# Arl8b – ADP-ribosylation factor-like protein 8B, Mus musculus (entries 1 to 200 of 401)

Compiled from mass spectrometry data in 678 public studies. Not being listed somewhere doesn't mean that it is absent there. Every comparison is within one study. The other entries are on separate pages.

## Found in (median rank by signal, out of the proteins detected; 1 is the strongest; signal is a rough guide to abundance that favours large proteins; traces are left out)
- oocytes and preimplantation embryos; rank 120 of 2600 (1 study)
- germinal vesicle oocytes; rank 170 of 3800 (2 studies, 110 to 230)
- liver-recruited macrophages; rank 250 of 4600 (1 study)
- spinal cord macrophages; rank 400 of 8400 (1 study)
- immortalized bone marrow-derived macrophages; rank 310 of 5100 (3 studies, 280 to 680)
- metaphase II oocytes; rank 190 of 1600 (1 study)
- MIN6 cells; rank 440 of 8300 (1 study)
- hippocampal neurons; rank 430 of 7300 (2 studies, 160 to 700)
- oocytes; rank 230 of 2000 (7 studies, 99 to 1100)
- bone marrow-derived macrophages (Mus musculus with Mycobacterium avium); rank 240 of 2100 (1 study)
- mini-oocytes; rank 400 of 6000 (1 study)
- alveolar macrophages; rank 330 of 4000 (1 study)
- midbrain; rank 390 of 5100 (1 study)
- 2-cell embryo; rank 230 of 1800 (2 studies, 190 to 280)
- superior mesenteric artery; rank 270 of 2400 (1 study)
- gonadal white adipocytes; rank 500 of 7600 (1 study)
- full-grown oocytes; rank 330 of 3200 (2 studies, 270 to 390)
- J774A.1 cells; rank 450 of 5900 (1 study)
- mast cells; rank 510 of 6600 (1 study)
- primary neurons; rank 610 of 9200 (1 study)
- bone marrow-derived dendritic cells; rank 340 of 2900 (2 studies, 260 to 430)
- IMG microglial cells; rank 560 of 7700 (2 studies)
- BMA3.1A7 cells; rank 490 of 5500 (1 study)
- splenic red pulp macrophages; rank 550 of 6400 (1 study)
- cultured microglia; rank 580 of 7000 (1 study)
- nucleus pulposus; rank 460 of 4300 (1 study)
- 1-cell embryo; rank 320 of 2000 (2 studies, 200 to 440)
- forebrain excitatory neurons; rank 500 of 4700 (1 study)
- 3T3-L1 adipocytes; rank 400 of 3000 (1 study)
- peritoneal macrophages; rank 610 of 6800 (1 study)
- pancreatic cancer cells; rank 640 of 7100 (1 study)
- osteoclasts; rank 450 of 3400 (1 study)
- kidney tubules; rank 610 of 6100 (2 studies, 480 to 740)
- cancer-associated fibroblasts; rank 580 of 5500 (1 study)
- blood myeloid cells; rank 620 of 6000 (1 study)
- hypothalamus; rank 620 of 6000 (7 studies, 280 to 3100)
- Neuro-2a cells; rank 550 of 4400 (2 studies, 330 to 770)
- C2C12 cells; rank 660 of 6100 (2 studies, 630 to 680)
- 8-cell embryo; rank 370 of 1900 (4 studies, 270 to 880)
- frontal cortex; rank 530 of 4000 (2 studies, 440 to 620)
- Hoxb8-derived macrophages; rank 610 of 5100 (2 studies, 580 to 640)
- dorsal root ganglion macrophages; rank 370 of 1900 (1 study)
- hematopoietic progenitor cells; rank 700 of 6600 (1 study)
- 4-cell embryo; rank 360 of 1700 (4 studies, 210 to 730)
- glomeruli; rank 880 of 9700 (1 study)
- brainstem; rank 630 of 5000 (2 studies, 390 to 870)
- preosteoclasts; rank 670 of 5600 (1 study)
- bone marrow-derived dendritic cells (Mus musculus with Murine coronavirus); rank 460 of 2600 (1 study)
- pancreas; rank 790 of 7400 (2 studies, 770 to 820)
- pericytes; rank 660 of 5000 (1 study)
- RAW264.7 cells; rank 670 of 5100 (4 studies, 390 to 1100)
- stomach; rank 840 of 7700 (3 studies, 830 to 1100)
- cultured hippocampal neurons; rank 640 of 4400 (1 study)
- MII oocytes; rank 590 of 3800 (4 studies, 180 to 2700)
- bone marrow-derived macrophages; rank 580 of 3600 (13 studies, middle half 410 to 1100)
- hepatoma cells; rank 910 of 8600 (1 study)
- RAW264.7 cells (Mus musculus with Streptococcus suis); rank 530 of 2800 (1 study)
- bone marrow; rank 790 of 6200 (3 studies, 640 to 1100)
- adipose tissue; rank 810 of 6500 (1 study)
- quadriceps muscle; rank 670 of 4200 (2 studies, 400 to 940)
- thalamus; rank 990 of 8800 (1 study)
- MutuDC cells; rank 850 of 6400 (1 study)
- striatum; rank 810 of 5700 (7 studies, 370 to 2300)
- thoracic aorta; rank 960 of 7900 (1 study)
- circle of Willis; rank 690 of 4000 (1 study)
- large intestine; rank 940 of 7300 (1 study)
- left ventricle; rank 770 of 4800 (3 studies, 720 to 1400)
- macrophages; rank 820 of 5500 (2 studies, 600 to 1000)
- blastocyst; rank 720 of 4200 (5 studies, 440 to 1500)
- Hoxb8-derived neutrophils; rank 700 of 3900 (1 study)
- muscle-tendon junction; rank 650 of 3400 (1 study)
- paw skin; rank 940 of 6900 (2 studies, 880 to 990)
- cecal submucosal edema; rank 510 of 2100 (1 study)
- cortex; rank 740 of 4200 (3 studies, 260 to 1200)
- BV-2 cells; rank 900 of 6000 (5 studies, 330 to 2600)
- Hoxb8-FL cells; rank 590 of 2600 (1 study)
- dorsal root ganglion; rank 1000 of 7900 (3 studies, 950 to 1500)
- spleen; rank 960 of 6600 (11 studies, middle half 750 to 2000)
- kidney glomerulus; rank 1100 of 8800 (1 study)
- cerebellum; rank 910 of 5700 (8 studies, middle half 730 to 1200)
- ovary; rank 1000 of 6900 (2 studies)
- gastric epithelial cells; rank 820 of 4400 (1 study)
- gonadal adipose tissue; rank 990 of 6400 (1 study)
- cerebral microvessels; rank 600 of 2300 (1 study)
- PMJ2-R cells; rank 240 of 370 (1 study)
- marginal zone B cells; rank 890 of 4900 (1 study)
- microglia; rank 950 of 5600 (10 studies, middle half 560 to 1200)
- morula; rank 630 of 2400 (4 studies, 320 to 950)
- immortalized macrophages; rank 750 of 3400 (2 studies, 540 to 950)
- splenic marginal zone B cells; rank 890 of 4900 (1 study)
- cortical neurons; rank 950 of 5500 (7 studies, 300 to 3200)
- pulmonary artery smooth muscle cells; rank 610 of 2200 (1 study)
- bone marrow neutrophils; rank 830 of 4000 (3 studies, 320 to 1200)
- Pfa1 cells; rank 860 of 4100 (1 study)
- sciatic nerve; rank 1100 of 6400 (5 studies, 620 to 1500)
- inhibitory forebrain neurons; rank 830 of 3800 (1 study)
- tenocytes; rank 1100 of 6200 (1 study)
- Paneth cells (Mus musculus with Salmonella enterica); rank 920 of 4600 (1 study)
- intestinal epithelial cells; rank 1200 of 7300 (1 study)
- hippocampus; rank 880 of 4100 (41 studies, middle half 600 to 1700)
- MEF cells; rank 990 of 5100 (1 study)
- skin; rank 720 of 2600 (4 studies, 610 to 1700)
- liver endothelial cells; rank 900 of 4100 (1 study)
- intestine; rank 1200 of 7600 (3 studies, 1200 to 1600)
- subcutaneous white adipose tissue; rank 1100 of 6100 (3 studies, 840 to 1800)
- brown adipose tissue; rank 960 of 4500 (10 studies, middle half 870 to 1200)
- testis; rank 1000 of 5200 (9 studies, middle half 1000 to 2500)
- GT1-7 cells; rank 890 of 3700 (1 study)
- Y1 cells; rank 850 of 3400 (1 study)
- Paneth cells; rank 1000 of 4600 (1 study)
- KP-1 cells; rank 920 of 3600 (1 study)
- γδT17 cells; rank 1200 of 6100 (1 study)
- astrocytes; rank 1300 of 6800 (2 studies, 810 to 1700)
- soleus muscle; rank 920 of 3500 (4 studies, 880 to 1000)
- thymus; rank 1400 of 7900 (2 studies, 1100 to 1700)
- corpus callosum; rank 1100 of 5100 (2 studies, 520 to 1700)
- neuroblastoma tumor; rank 1400 of 8200 (2 studies)
- ileum; rank 1200 of 6100 (1 study)
- hippocampal CA pyramidal cell layer; rank 980 of 3800 (1 study)
- glomerulus; rank 1000 of 4100 (4 studies, 950 to 3000)
- small intestine; rank 1200 of 6000 (2 studies, 840 to 1700)
- saliva; rank 840 of 2700 (1 study)
- lymph node fibroblastic reticular cells; rank 850 of 2800 (1 study)
- gastrocnemius muscle; rank 1000 of 3800 (4 studies, 660 to 1100)
- tendon; rank 900 of 3000 (2 studies, 330 to 1500)
- cortical cultures (Mus musculus with Human alphaherpesvirus 1); rank 1100 of 4100 (1 study)
- Ba/F3 cells; rank 1200 of 4900 (3 studies, 1000 to 3200)
- MPC3 cells; rank 840 of 2500 (1 study)
- bone marrow monocytes; rank 1100 of 4100 (1 study)
- lung; rank 1300 of 6000 (16 studies, middle half 910 to 2300)
- distal colon; rank 1300 of 6000 (1 study)
- cortical cultures; rank 1100 of 4200 (1 study)
- dentate gyrus granule cell layer; rank 1100 of 3700 (1 study)
- kidney (Mus musculus with Mouse kidney parvovirus); rank 790 of 2100 (1 study)
- nucleus accumbens; rank 1300 of 5400 (1 study)
- small intestine epithelium; rank 1200 of 4200 (2 studies, 1100 to 1200)
- epididymal white adipose tissue; rank 1400 of 6200 (3 studies, 1100 to 1800)
- NIH-3T3 cells; rank 1300 of 4900 (7 studies, 940 to 1800)
- brain endothelial cells; rank 1200 of 4300 (5 studies, 940 to 1500)
- prostate; rank 1000 of 3100 (2 studies, 760 to 1200)
- kidney; rank 1400 of 5500 (20 studies, middle half 1100 to 2000)
- N9 microglia; rank 1500 of 6300 (1 study)
- proximal colon; rank 1400 of 5900 (1 study)
- lacrimal gland; rank 710 of 1500 (1 study)
- hepatocytes; rank 1300 of 4900 (4 studies, 760 to 2100)
- pancreatic islets; rank 1600 of 7200 (4 studies, 1100 to 3200)
- muscle; rank 1100 of 3500 (2 studies)
- tibialis anterior muscle; rank 940 of 2500 (2 studies, 770 to 1100)
- visceral adipose tissue; rank 1500 of 6400 (2 studies, 980 to 2100)
- embryonic fibroblasts; rank 1400 of 5300 (26 studies, middle half 920 to 1700)
- fibroblasts; rank 1500 of 6400 (2 studies, 1500 to 1600)
- primary myoblasts; rank 1200 of 4100 (1 study)
- skeletal muscle fibers; rank 830 of 1800 (1 study)
- lung neutrophils; rank 1200 of 4000 (2 studies, 1200 to 1300)
- AML12 cells; rank 1500 of 5800 (2 studies, 1200 to 1700)
- rectus femoris muscle; rank 1000 of 2700 (1 study)
- heart infarct border zone; rank 1100 of 2900 (1 study)
- EpH4 cells; rank 830 of 1800 (1 study)
- forepaw; rank 1200 of 3500 (1 study)
- peritoneal mast cells; rank 1400 of 4700 (1 study)
- colon (Mus musculus with Citrobacter rodentium); rank 1400 of 4700 (1 study)
- leukemia stem cells; rank 1600 of 6100 (2 studies, 980 to 2200)
- subcutaneous adipose tissue; rank 1600 of 6200 (2 studies, 1000 to 2200)
- Hoxb8 progenitor cells; rank 1400 of 4800 (1 study)
- bEnd.3 cells; rank 1500 of 5300 (2 studies)
- heart; rank 1400 of 4400 (23 studies, middle half 1100 to 1900)
- skeletal muscle; rank 1200 of 3500 (12 studies, middle half 910 to 1500)
- small cell lung cancer cells; rank 1600 of 5700 (1 study)
- olfactory bulb; rank 1500 of 5200 (2 studies, 670 to 2300)
- KPK cells; rank 1300 of 3700 (1 study)
- neural retina; rank 1600 of 6200 (2 studies, 1100 to 2200)
- T-cell blasts; rank 1300 of 4100 (1 study)
- retina; rank 1400 of 4500 (9 studies, middle half 1100 to 1700)
- bone marrow pro/pre-B cells; rank 1400 of 4200 (1 study)
- brain; rank 1500 of 5200 (38 studies, middle half 1000 to 2200)
- jejunum; rank 1600 of 5400 (3 studies, 1100 to 1700)
- Purkinje cells; rank 1100 of 2600 (1 study)
- sperm; rank 1500 of 4600 (2 studies, 1200 to 1700)
- C2C12 myotubes; rank 1300 of 3800 (3 studies, 390 to 2600)
- heart left ventricle; rank 1400 of 4200 (5 studies, 830 to 1900)
- peritoneal exudate cells; rank 1500 of 4700 (1 study)
- CD8+ T cells; rank 1800 of 6600 (13 studies, middle half 1400 to 2100)
- podocytes; rank 1600 of 5500 (2 studies, 1600 to 1700)
- naive CD8+ T cells; rank 1500 of 4300 (1 study)
- E0771 cells; rank 1700 of 6000 (1 study)
- blood basophils; rank 1400 of 3700 (1 study)
- right ventricle; rank 1600 of 4900 (3 studies, 790 to 3000)
- colon; rank 1400 of 3900 (9 studies, middle half 1300 to 1600)
- aorta; rank 1400 of 4000 (2 studies, 970 to 1900)
- flexor digitorum brevis muscle; rank 930 of 1700 (1 study)
- liver; rank 1600 of 4800 (75 studies, middle half 1200 to 2000)
- spinal cord; rank 1400 of 3500 (3 studies, 380 to 1900)
- Hepa 1-6 cells; rank 1800 of 6100 (2 studies, 790 to 2800)
- cerebral cortex; rank 1600 of 4800 (14 studies, middle half 1000 to 1900)
- late 2-cell embryo; rank 1700 of 5200 (2 studies, 940 to 2400)
- CD4+ T cells; rank 2000 of 7100 (7 studies, 1100 to 3100)
- NCU10K cells; rank 1400 of 3600 (1 study)
- cortical thymic epithelial cells; rank 1300 of 2900 (1 study)
- extensor digitorum longus muscle; rank 960 of 1600 (1 study)
- blood progenitor cells; rank 2200 of 8300 (1 study)